Isoursodeoxycholic acid

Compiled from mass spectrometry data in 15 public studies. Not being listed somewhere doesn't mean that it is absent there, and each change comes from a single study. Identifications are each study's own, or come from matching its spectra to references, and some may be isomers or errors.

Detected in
• blood plasma (Homo sapiens)  9 studies
• blood serum (Homo sapiens)  3 studies
• feces (Homo sapiens)  3 studies
• blood serum (Homo sapiens with Plasmodium falciparum)  1 study
• feces (microbial community with Homo sapiens)  1 study

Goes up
• obesity without neuropathy vs lean controls [blood plasma of obese adults vs blood plasma of lean adults without neuropathy]: 2.5-fold (n=43)
• week 2 vs week 1 after diagnosis [stool of people with primary Clostridioides difficile infection]: 3.3-fold (n=46)